TG 58:9

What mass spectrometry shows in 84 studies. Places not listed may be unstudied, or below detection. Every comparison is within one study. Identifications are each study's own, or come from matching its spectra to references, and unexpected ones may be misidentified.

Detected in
- blood plasma (Homo sapiens): 16 studies
- liver (Mus musculus): 8 studies
- blood serum (Homo sapiens): 6 studies
- blood plasma (Mus musculus): 5 studies
- blood plasma (Rattus norvegicus): 4 studies
- subcutaneous adipose tissue (Homo sapiens): 3 studies
- retina (Mus musculus): 3 studies
- sciatic nerve (Mus musculus): 3 studies
- visceral adipose tissue (Homo sapiens): 2 studies
- Huh-7 Lok cells (Homo sapiens): 2 studies
- feces (Homo sapiens): 2 studies
- heart (Mus musculus): 2 studies
- kidney (Mus musculus): 2 studies
- skeletal muscle (Mus musculus): 2 studies
- cerebral cortex (Mus musculus): 2 studies
- lung airways (Mus musculus): 2 studies
- liver (Rattus norvegicus): 2 studies
- duodenum (Canis lupus familiaris): 1 study
- ileum (Canis lupus familiaris): 1 study
- adipocytes (Homo sapiens): 1 study
- Huh7 cells (Homo sapiens): 1 study
- GSC 8-11 cells (Homo sapiens): 1 study
- pancreatic cyst fluid (Homo sapiens): 1 study
- skeletal muscle (Homo sapiens): 1 study
- muscle (Homo sapiens): 1 study
- K562 cells (Homo sapiens): 1 study
- BT-549 cells (Homo sapiens): 1 study
- CD4+ T cells (Homo sapiens): 1 study
- breast milk (Homo sapiens): 1 study
- liver (Homo sapiens): 1 study
- prostate (Homo sapiens): 1 study
- hepatocytes (Homo sapiens): 1 study
- brain organoids (Homo sapiens): 1 study
- thyroid (Homo sapiens): 1 study
- aortic valve (Homo sapiens): 1 study
- frontal cortex (Homo sapiens): 1 study
- Hep3B cells (Homo sapiens): 1 study
- HT-1080 cells (Homo sapiens): 1 study
- juvenile whole animal (Metacarcinus magister): 1 study
- proximal small intestine (Mus musculus): 1 study
- distal small intestine (Mus musculus): 1 study
- dorsal root ganglion (Mus musculus): 1 study
- macrophages (Mus musculus): 1 study
- epididymal adipose tissue (Mus musculus): 1 study
- blood serum (Mus musculus): 1 study
- inguinal adipose tissue (Mus musculus): 1 study
- perigonadal adipose tissue (Mus musculus): 1 study
- heart ventricle (Mus musculus): 1 study
- MC38 tumor (Mus musculus): 1 study
- visceral adipose tissue (Mus musculus): 1 study
- supraspinatus muscle (Rattus norvegicus): 1 study
- distal colon (Rattus norvegicus): 1 study
- colon (Rattus norvegicus): 1 study
- blood serum (Rattus norvegicus): 1 study
- gastrocnemius muscle (Rattus norvegicus): 1 study
- heart (Rattus norvegicus): 1 study
- kidney (Rattus norvegicus): 1 study
- lung (Rattus norvegicus): 1 study
- feces (microbial community with Homo sapiens): 1 study

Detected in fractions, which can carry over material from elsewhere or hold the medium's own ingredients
- skeletal muscle, mitochondria (Homo sapiens): 1 study
- frontal cortex, extracellular vesicles (Homo sapiens): 1 study
- kidney cortex, mitochondria (Rattus norvegicus): 1 study

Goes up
- calcific vs mildly diseased section [tricuspid aortic valve tissue from female patients with fibro-calcific aortic valve disease]: 2-fold (n=6)
- db/db diabetic vs db/m control [blood plasma of mice]: 2-fold (n=5)
- high-fat diet vs control diet, at 16 weeks [blood plasma of male C57BL/6 mice]: 1.5-fold (n=10)
- streptozotocin-induced diabetes (16 weeks) vs non-diabetic vehicle [blood plasma of adult male FVB/NJ mice]: 3-fold (n=6)
- fasted vs fed in TgL mice after tamoxifen [serum of adult mice]: 1.7-fold (n=4)
- PTEN, TP53, CDKN2A and CDKN2B knockout vs wild type, both 1 month old [human iPSC-derived brain organoids]: 2.6-fold (n=5)
- PTEN and TP53 knockout vs wild type, both 4 months old [human iPSC-derived brain organoids]: 4.3-fold (n=5)
- PTEN, TP53, CDKN2A and CDKN2B knockout vs wild type, both 4 months old [human iPSC-derived brain organoids]: 4-fold (n=5)
- eleostearic acid (25 µM, 8 h) vs vehicle, both with non-targeting siRNA [human BT-549 breast cancer cells]: 5-fold (n=3)
- eleostearic acid (25 µM, 8 h) vs vehicle, both with ACSL1 siRNA [human BT-549 breast cancer cells]: 4.4-fold (n=3)
- fish oil vs control [colon of rats]: 8.6-fold (n=3)
- fish oil vs no fish oil, both with AOM [colon of rats]: 10-fold (n=3)
- fish oil vs no fish oil, without tumor [distal colon of rats]: 9.5-fold (n=3)
- fish oil vs no fish oil, with tumor [distal colon of rats]: 6.5-fold (n=3)
- high-fat diet vs control diet, at 16 weeks [dorsal root ganglia of male C57BL/6 mice]: 7-fold (n=10)
- high-fat diet vs control diet, at 24 weeks [dorsal root ganglia of male C57BL/6 mice]: 3.8-fold (n=10)
- oleic acid (24 h) vs basal medium, in wild-type PNPLA3 cells [human Hep3B cells expressing wild-type PNPLA3]: 6.2-fold (n=12)
- oleic acid (24 h) vs basal medium, in PNPLA3(I148M) cells [human Hep3B cells expressing PNPLA3(I148M)]: 4.7-fold (n=12)
- 1000 nM methotrexate (24 h) vs vehicle [human K562 cells]: 1.7-fold (n=10)
- maternal high-fat diet vs maternal control diet, offspring on control diet [liver of adult male C57BL/6 mice]: 8.6-fold (n=5)
- db/db diabetic vs db/m control [sciatic nerve of mice]: 2.6-fold (n=10)
- obese vs lean, subcutaneous depot [subcutaneous white adipose tissue pools from humans]: 2.4-fold (n=3)
- 10 days after rotator cuff tear vs before tear [left supraspinatus muscle of rats]: 3.4-fold (n=5)
- 30 days after rotator cuff tear vs before tear [left supraspinatus muscle of rats]: 3.2-fold (n=5)
- 60 days after rotator cuff tear vs before tear [left supraspinatus muscle of rats]: 6.2-fold (n=5)

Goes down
- dnPI3K transgene (homozygous) vs non-transgenic, females [atria of approximately 20-week-old female FVB/N mice]: 1.8-fold (n=10)
- dnPI3K transgene (heterozygous) vs non-transgenic, females [atria of approximately 20-week-old female FVB/N mice]: 1.7-fold (n=10)
- dnPI3K transgene (homozygous) vs non-transgenic, males [atria of approximately 20-week-old male FVB/N mice]: 1.7-fold (n=7)
- after meal vs before meal, control low-fat diet [blood plasma of rats fed a low-fat control diet]: 1.8-fold (n=10)
- after meal vs before meal, high-fat diet [blood plasma of rats fed a high-fat diet]: 2.2-fold (n=10)
- alkylglycerol diet vs standard chow, in dilated cardiomyopathy [blood plasma of 26-week-old female mice]: 2.3-fold (n=7)
- alkylglycerol diet vs standard chow, in non-transgenic mice [blood plasma of 26-week-old female mice]: 2.9-fold (n=11)
- alkylglycerol diet vs standard chow, in dilated cardiomyopathy [blood plasma of 26-week-old male mice]: 2-fold (n=8)
- 3 months after delivery vs at delivery [breast milk of lactating women]: 1.7-fold (n=44)
- streptozotocin vs none, both on high-fat diet, at 16 weeks [dorsal root ganglia of male C57BL/6 mice]: 2.1-fold (n=10)
- diet reversal to 10% fat vs continued high-fat diet, at 24 weeks [dorsal root ganglia of male C57BL/6 mice]: 3.6-fold (n=10)
- diet reversal to 10% fat vs continued high-fat diet, both with streptozotocin, at 24 weeks [dorsal root ganglia of male C57BL/6 mice]: 2.9-fold (n=10)
- age 24 months vs birth [feces of infants and young children]: 35-fold (n=40)
- 8 weeks of endurance training vs sedentary control [heart of adult male F344 rats]: 1.5-fold (n=5)
- dilated cardiomyopathy vs non-transgenic, both on standard chow [ventricles of 26-week-old female mice]: 2.9-fold (n=8)
- alkylglycerol diet vs standard chow, in dilated cardiomyopathy [ventricles of 26-week-old female mice]: 2.8-fold (n=7)
- alkylglycerol diet vs standard chow, in non-transgenic mice [ventricles of 26-week-old female mice]: 2.6-fold (n=11)
- dilated cardiomyopathy vs non-transgenic, both on standard chow [ventricles of 26-week-old male mice]: 3.3-fold (n=7)
- alkylglycerol diet vs standard chow, in non-transgenic mice [ventricles of 26-week-old male mice]: 1.6-fold (n=7)
- macrophage Hif1a knockout vs wild type, maternal high-fat diet and control diet for offspring [liver of adult male C57BL/6 mice]: 17-fold (n=5)
- house dust mite sensitization vs saline, filtered air [microdissected lung airways of adult male BALB/c mice]: 1.9-fold (n=8)
- dnPI3K transgene (homozygous) vs non-transgenic, females [ventricles of approximately 20-week-old female FVB/N mice]: 3.2-fold (n=11)
- dnPI3K transgene (homozygous) vs non-transgenic, males [ventricles of approximately 20-week-old male FVB/N mice]: 1.9-fold (n=7)
- high fat diet vs control diet [visceral adipose tissue of C57BL/6 mice bearing MC38 tumors]: 2.1-fold (n=5)